# ADAM10 (Disintegrin and metalloproteinase domain-containing protein 10), Gallus gallus [Q5F3N4]

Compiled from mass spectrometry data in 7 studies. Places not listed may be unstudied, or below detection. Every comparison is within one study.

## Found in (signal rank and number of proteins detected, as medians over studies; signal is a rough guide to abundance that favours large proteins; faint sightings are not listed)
bursa of Fabricius (Gallus gallus with Reticuloendotheliosis virus) | no. 710 of 5600 (1 study)
midbrain | no. 1500 of 5800 (1 study)
chondrogenic micromass culture | no. 2600 of 5900 (1 study)
liver | no. 2500 of 5300 (1 study)
DT40 cells | no. 2700 of 6100 (1 study)
brain | no. 3400 of 6300 (1 study)

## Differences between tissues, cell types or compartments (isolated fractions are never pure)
Gallus gallus embryo cells; migrasomes (collagen) vs cell body: 2.9x higher (n=3)
Gallus gallus embryo cells; migrasomes (trypsin) vs cell body: 2.6x higher (n=2)